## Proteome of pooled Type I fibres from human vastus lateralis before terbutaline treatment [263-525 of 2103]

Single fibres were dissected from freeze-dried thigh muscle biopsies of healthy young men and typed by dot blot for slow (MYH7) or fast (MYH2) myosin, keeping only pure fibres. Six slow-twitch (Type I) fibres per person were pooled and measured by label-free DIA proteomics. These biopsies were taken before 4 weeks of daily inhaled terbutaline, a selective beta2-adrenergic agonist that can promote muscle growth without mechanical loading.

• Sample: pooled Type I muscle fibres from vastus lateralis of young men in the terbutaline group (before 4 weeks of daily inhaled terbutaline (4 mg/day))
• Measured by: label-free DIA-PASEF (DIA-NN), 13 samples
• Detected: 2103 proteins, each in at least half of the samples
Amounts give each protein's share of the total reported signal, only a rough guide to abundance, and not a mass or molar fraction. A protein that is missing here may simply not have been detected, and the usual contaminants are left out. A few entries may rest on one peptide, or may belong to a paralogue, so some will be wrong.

symbol	protein	share (%)
RAB1B	Ras-related protein Rab-1B	0.055
NDUFA6	NADH dehydrogenase [ubiquinone] 1 alpha subcomplex subunit 6	0.055
HIBADH	3-hydroxyisobutyrate dehydrogenase, mitochondrial	0.054
ATP5PF	ATP synthase peripheral stalk subunit F6, mitochondrial	0.054
NDUFB8	NADH dehydrogenase [ubiquinone] 1 beta subcomplex subunit 8, mitochondrial	0.053
PHPT1	14 kDa phosphohistidine phosphatase	0.053
RPLP2	Large ribosomal subunit protein P2	0.053
EEF1G	Elongation factor 1-gamma	0.053
PPP2CB	Serine/threonine-protein phosphatase 2A catalytic subunit beta isoform	0.053
OLA1	Obg-like ATPase 1	0.053
CYB5R3	NADH-cytochrome b5 reductase 3	0.053
COL6A3	Collagen alpha-3(VI) chain	0.052
SLC25A3	Solute carrier family 25 member 3	0.052
MSN	Moesin	0.052
TATDN1	Deoxyribonuclease TATDN1	0.052
DUSP3	Dual specificity protein phosphatase 3	0.051
ENO2	Gamma-enolase	0.05
CAPZB	F-actin-capping protein subunit beta	0.05
STBD1	Starch-binding domain-containing protein 1	0.05
SDHA	Succinate dehydrogenase [ubiquinone] flavoprotein subunit, mitochondrial	0.049
ANXA2	Annexin A2	0.049
HEBP2	Heme-binding protein 2	0.048
RTN2	Reticulon-2	0.048
FBP2	Fructose-1,6-bisphosphatase isozyme 2	0.048
MT-ATP8	ATP synthase F(0) complex subunit 8	0.048
NDUFS2	NADH dehydrogenase [ubiquinone] iron-sulfur protein 2, mitochondrial	0.048
KLHL40	Kelch-like protein 40	0.047
CAPZA2	F-actin-capping protein subunit alpha-2	0.047
MYLK2	Myosin light chain kinase 2, skeletal/cardiac muscle	0.047
COL6A1	Collagen alpha-1(VI) chain	0.047
NRAP	Nebulin-related-anchoring protein	0.046
EEF2	Elongation factor 2	0.046
ATP5PB	ATP synthase peripheral stalk subunit b, mitochondrial	0.046
EEF1D	Elongation factor 1-delta	0.045
GPT	Alanine aminotransferase 1	0.045
LYPLA1	Acyl-protein thioesterase 1	0.045
GSN	Gelsolin	0.045
NDUFB10	NADH dehydrogenase [ubiquinone] 1 beta subcomplex subunit 10	0.045
AK2	Adenylate kinase 2, mitochondrial	0.044
HIBCH	3-hydroxyisobutyryl-CoA hydrolase, mitochondrial	0.044
PDHA1	Pyruvate dehydrogenase E1 component subunit alpha, somatic form, mitochondrial	0.043
TNNI2	Troponin I, fast skeletal muscle	0.043
ALDH9A1	4-trimethylaminobutyraldehyde dehydrogenase	0.043
NDUFA5	NADH dehydrogenase [ubiquinone] 1 alpha subcomplex subunit 5	0.043
LRRC20	Leucine-rich repeat-containing protein 20	0.042
GDI2	Rab GDP dissociation inhibitor beta	0.042
ADHFE1	Hydroxyacid-oxoacid transhydrogenase, mitochondrial	0.042
NDUFS6	NADH dehydrogenase [ubiquinone] iron-sulfur protein 6, mitochondrial	0.042
PTGR2	Prostaglandin reductase 2	0.041
STIP1	Stress-induced-phosphoprotein 1	0.041
PPIF	Peptidyl-prolyl cis-trans isomerase F, mitochondrial	0.041
RAN	GTP-binding nuclear protein Ran	0.04
CSTB	Cystatin-B	0.04
ETFDH	Electron transfer flavoprotein-ubiquinone oxidoreductase, mitochondrial	0.04
APEH	Acylamino-acid-releasing enzyme	0.04
POTEF	POTE ankyrin domain family member F	0.04
DYSF	Dysferlin	0.04
ADPRHL1	Inactive ADP-ribosyltransferase ARH2	0.04
TXN2	Thioredoxin, mitochondrial	0.04
GSTO1	Glutathione S-transferase omega-1	0.04
ATP1A2	Sodium/potassium-transporting ATPase subunit alpha-2	0.039
PSMA1	Proteasome subunit alpha type-1	0.039
FKBP3	Peptidyl-prolyl cis-trans isomerase FKBP3	0.039
GRHPR	Glyoxylate reductase/hydroxypyruvate reductase	0.038
MACROD1	ADP-ribose glycohydrolase MACROD1	0.038
DCN	Decorin	0.038
PSMD4	26S proteasome non-ATPase regulatory subunit 4	0.038
TALDO1	Transaldolase	0.037
ALDOC	Fructose-bisphosphate aldolase C	0.037
ECI2	Enoyl-CoA delta isomerase 2	0.037
ALDH2	Aldehyde dehydrogenase, mitochondrial	0.037
SLC25A12	Electrogenic aspartate/glutamate antiporter SLC25A12, mitochondrial	0.036
SLC25A11	Mitochondrial 2-oxoglutarate/malate carrier protein	0.036
ACTC1	Actin, alpha cardiac muscle 1	0.036
SAMM50	Sorting and assembly machinery component 50 homolog	0.036
ST13	Hsc70-interacting protein	0.036
EIF4H	Eukaryotic translation initiation factor 4H	0.036
VAPB	Vesicle-associated membrane protein-associated protein B/C	0.036
PRKAR1A	cAMP-dependent protein kinase type I-alpha regulatory subunit	0.036
SELENBP1	Methanethiol oxidase	0.036
NDUFS4	NADH dehydrogenase [ubiquinone] iron-sulfur protein 4, mitochondrial	0.036
BAG3	BAG family molecular chaperone regulator 3	0.036
ATP5F1D	ATP synthase F(1) complex subunit delta, mitochondrial	0.035
UQCRQ	Cytochrome b-c1 complex subunit 8	0.035
ABHD14B	Putative protein-lysine deacylase ABHD14B	0.035
EEF1B2	Elongation factor 1-beta	0.035
DPYSL3	Dihydropyrimidinase-related protein 3	0.034
MYBPH	Myosin-binding protein H	0.034
TST	Thiosulfate sulfurtransferase	0.034
NAP1L4	Nucleosome assembly protein 1-like 4	0.034
SYNPO	Synaptopodin	0.034
HPX	Hemopexin	0.034
SMYD1	Histone-lysine N-methyltransferase SMYD1	0.034
NDUFS7	NADH dehydrogenase [ubiquinone] iron-sulfur protein 7, mitochondrial	0.034
GNAI2	Guanine nucleotide-binding protein G(i) subunit alpha-2	0.034
AKR1C2	Aldo-keto reductase family 1 member C2	0.033
VCP	Transitional endoplasmic reticulum ATPase	0.033
SUCLG2	Succinate--CoA ligase [GDP-forming] subunit beta, mitochondrial	0.033
GAMT	Guanidinoacetate N-methyltransferase	0.033
GYG1	Glycogenin-1	0.033
CAP2	Adenylyl cyclase-associated protein 2	0.032
CAPN3	Calpain-3	0.032
VAPA	Vesicle-associated membrane protein-associated protein A	0.032
IGHG2	Immunoglobulin heavy constant gamma 2	0.032
PSMB1	Proteasome subunit beta type-1	0.032
BSG	Basigin	0.032
CAT	Catalase	0.032
EIF5A	Eukaryotic translation initiation factor 5A-1	0.032
PRKAR2A	cAMP-dependent protein kinase type II-alpha regulatory subunit	0.031
WDR1	WD repeat-containing protein 1	0.031
CARHSP1	Calcium-regulated heat-stable protein 1	0.031
RPLP1	Large ribosomal subunit protein P1	0.031
IDH3A	Isocitrate dehydrogenase [NAD] subunit alpha, mitochondrial	0.031
PSAP	Prosaposin	0.031
MYL4	Myosin light chain 4	0.031
SLIRP	SRA stem-loop-interacting RNA-binding protein, mitochondrial	0.03
PPP2R1A	Serine/threonine-protein phosphatase 2A 65 kDa regulatory subunit A alpha isoform	0.03
ARHGDIA	Rho GDP-dissociation inhibitor 1	0.03
USP14	Ubiquitin carboxyl-terminal hydrolase 14	0.03
GSTT1	Glutathione S-transferase theta-1	0.03
CUTA	Protein CutA	0.03
AK3	GTP:AMP phosphotransferase AK3, mitochondrial	0.03
NME2	Nucleoside diphosphate kinase B	0.029
CRYZ	Quinone oxidoreductase	0.029
HSPB2	Heat shock protein beta-2	0.029
DDAH1	N(G),N(G)-dimethylarginine dimethylaminohydrolase 1	0.029
NDRG2	Protein NDRG2	0.028
UBA1	Ubiquitin-like modifier-activating enzyme 1	0.028
CALR	Calreticulin	0.028
EPHX1	Epoxide hydrolase 1	0.028
NDUFB6	NADH dehydrogenase [ubiquinone] 1 beta subcomplex subunit 6	0.028
NSFL1C	NSFL1 cofactor p47	0.028
CDH13	Cadherin-13	0.028
SH3BGR	SH3 domain-binding glutamic acid-rich protein	0.028
C3	Complement C3	0.028
UQCR10	Cytochrome b-c1 complex subunit 9	0.027
FHL3	Four and a half LIM domains protein 3	0.027
APOD	Apolipoprotein D	0.027
LRPPRC	Leucine-rich PPR motif-containing protein, mitochondrial	0.027
HSPA5	Endoplasmic reticulum chaperone BiP	0.027
S100A13	Protein S100-A13	0.027
CAMK2G	Calcium/calmodulin-dependent protein kinase type II subunit gamma	0.027
S100A8	Protein S100-A8	0.027
RAB7A	Ras-related protein Rab-7a	0.027
CAVIN1	Caveolae-associated protein 1	0.026
FABP4	Fatty acid-binding protein, adipocyte	0.026
HBG1	Hemoglobin subunit gamma-1	0.026
RACK1	Small ribosomal subunit protein RACK1	0.026
NDUFA3	NADH dehydrogenase [ubiquinone] 1 alpha subcomplex subunit 3	0.026
RPL38	Large ribosomal subunit protein eL38	0.026
CMC1	COX assembly mitochondrial protein homolog	0.026
CAPN2	Calpain-2 catalytic subunit	0.026
ALDH5A1	Succinate-semialdehyde dehydrogenase, mitochondrial	0.026
COQ3	Ubiquinone biosynthesis O-methyltransferase, mitochondrial	0.026
PSMA5	Proteasome subunit alpha type-5	0.025
AZGP1	Zinc-alpha-2-glycoprotein	0.025
ANXA7	Annexin A7	0.025
NDUFB11	NADH dehydrogenase [ubiquinone] 1 beta subcomplex subunit 11, mitochondrial	0.025
TMSB4X	Thymosin beta-4	0.025
NDUFB7	NADH dehydrogenase [ubiquinone] 1 beta subcomplex subunit 7	0.025
ACO1	Cytoplasmic aconitate hydratase	0.025
AFG3L2	Mitochondrial inner membrane m-AAA protease component AFG3L2	0.025
NDUFV3	NADH dehydrogenase [ubiquinone] flavoprotein 3, mitochondrial	0.025
LYZ	Lysozyme C	0.024
HP	Haptoglobin	0.024
XIRP1	Xin actin-binding repeat-containing protein 1	0.024
MUSTN1	Musculoskeletal embryonic nuclear protein 1	0.024
CALU	Calumenin	0.024
ORM2	Alpha-1-acid glycoprotein 2	0.024
OBSCN	Obscurin	0.024
DDT	D-dopachrome decarboxylase	0.024
ANXA11	Annexin A11	0.024
MPI	Mannose-6-phosphate isomerase	0.024
COQ5	2-methoxy-6-polyprenyl-1,4-benzoquinol methylase, mitochondrial	0.023
AKR7A2	Aflatoxin B1 aldehyde reductase member 2	0.023
YWHAH	14-3-3 protein eta	0.023
CACNA2D1	Voltage-dependent calcium channel subunit alpha-2/delta-1	0.023
ATP1B1	Sodium/potassium-transporting ATPase subunit beta-1	0.023
COQ10A	Coenzyme Q-binding protein COQ10 homolog A, mitochondrial	0.023
CANX	Calnexin	0.023
H2AC20	Histone H2A type 2-C	0.023
FHOD1	FH1/FH2 domain-containing protein 1	0.023
LUM	Lumican	0.023
NCL	Nucleolin	0.023
MAOB	Amine oxidase [flavin-containing] B	0.023
UCHL1	Ubiquitin carboxyl-terminal hydrolase isozyme L1	0.022
CAMK2B	Calcium/calmodulin-dependent protein kinase type II subunit beta	0.022
SMTNL1	Smoothelin-like protein 1	0.022
FGA	Fibrinogen alpha chain	0.022
SPR	Sepiapterin reductase	0.022
RAD23A	UV excision repair protein RAD23 homolog A	0.022
DMD	Dystrophin	0.022
IARS2	Isoleucine--tRNA ligase, mitochondrial	0.022
ALDH1B1	Aldehyde dehydrogenase X, mitochondrial	0.022
RYR1	Ryanodine receptor 1	0.022
ANXA3	Annexin A3	0.022
NQO2	Ribosyldihydronicotinamide dehydrogenase [quinone]	0.022
HNRNPDL	Heterogeneous nuclear ribonucleoprotein D-like	0.022
SCO1	Protein SCO1 homolog, mitochondrial	0.022
PSMA6	Proteasome subunit alpha type-6	0.021
SLMAP	Sarcolemmal membrane-associated protein	0.021
TNNC2	Troponin C, skeletal muscle	0.021
EIF4A2	Eukaryotic initiation factor 4A-II	0.021
IDH1	Isocitrate dehydrogenase [NADP] cytoplasmic	0.021
SSBP1	Single-stranded DNA-binding protein, mitochondrial	0.021
CIRBP	Cold-inducible RNA-binding protein	0.021
CMBL	Carboxymethylenebutenolidase homolog	0.021
CCT2	T-complex protein 1 subunit beta	0.021
RPLP0	Large ribosomal subunit protein uL10	0.021
DDOST	Dolichyl-diphosphooligosaccharide--protein glycosyltransferase 48 kDa subunit	0.021
UBE2N	Ubiquitin-conjugating enzyme E2 N	0.021
HINT2	Adenosine 5'-monophosphoramidase HINT2	0.02
NDUFB1	NADH dehydrogenase [ubiquinone] 1 beta subcomplex subunit 1	0.02
CCT8	T-complex protein 1 subunit theta	0.02
A2M	Alpha-2-macroglobulin	0.02
MTHFD1	C-1-tetrahydrofolate synthase, cytoplasmic	0.02
AHCY	Adenosylhomocysteinase	0.02
CFL1	Cofilin-1	0.02
YWHAB	14-3-3 protein beta/alpha	0.02
OTUB1	Ubiquitin thioesterase OTUB1	0.02
LAP3	Cytosol aminopeptidase	0.02
TXNL1	Thioredoxin-like protein 1	0.02
CBR1	Carbonyl reductase [NADPH] 1	0.02
NAXE	NAD(P)H-hydrate epimerase	0.02
HNRNPA2B1	Heterogeneous nuclear ribonucleoproteins A2/B1	0.019
SERPINB1	Leukocyte elastase inhibitor	0.019
CD59	CD59 glycoprotein	0.019
UBE2V2	Ubiquitin-conjugating enzyme E2 variant 2	0.019
NDUFC2	NADH dehydrogenase [ubiquinone] 1 subunit C2	0.019
PDCD5	Programmed cell death protein 5	0.019
FABP5	Fatty acid-binding protein 5	0.019
LAMC1	Laminin subunit gamma-1	0.019
LTA4H	Leukotriene A-4 hydrolase	0.019
ORM1	Alpha-1-acid glycoprotein 1	0.019
HSPA4	Heat shock 70 kDa protein 4	0.019
COX17	Cytochrome c oxidase copper chaperone	0.019
HRC	Sarcoplasmic reticulum histidine-rich calcium-binding protein	0.019
BANF1	Barrier-to-autointegration factor	0.019
PHB2	Prohibitin-2	0.019
DNAJA2	DnaJ homolog subfamily A member 2	0.019
MYL12B	Myosin regulatory light chain 12B	0.019
NDUFS8	NADH dehydrogenase [ubiquinone] iron-sulfur protein 8, mitochondrial	0.019
PPA1	Inorganic pyrophosphatase	0.019
ATP5MJ	ATP synthase F(0) complex subunit j, mitochondrial	0.019
PSMA3	Proteasome subunit alpha type-3	0.019
UCHL3	Ubiquitin carboxyl-terminal hydrolase isozyme L3	0.018
OXSR1	Serine/threonine-protein kinase OSR1	0.018
MT-ATP6	ATP synthase F(0) complex subunit a	0.018
TXLNB	Beta-taxilin	0.018
CAPN1	Calpain-1 catalytic subunit	0.018
DHRS7	Dehydrogenase/reductase SDR family member 7	0.018
TOM1	Target of Myb1 membrane trafficking protein	0.018
PREP	Prolyl endopeptidase	0.018
PTGES2	Prostaglandin E synthase 2	0.018
ME1	NADP-dependent malic enzyme	0.018
ACTN1	Alpha-actinin-1	0.018
MGST3	Glutathione S-transferase 3, mitochondrial	0.018
PGD	6-phosphogluconate dehydrogenase, decarboxylating	0.018
NDUFS3	NADH dehydrogenase [ubiquinone] iron-sulfur protein 3, mitochondrial	0.018
BLVRA	Biliverdin reductase A	0.018
ENDOD1	Endonuclease domain-containing 1 protein	0.018
LYRM7	Complex III assembly factor LYRM7	0.018
CD36	Platelet glycoprotein 4	0.018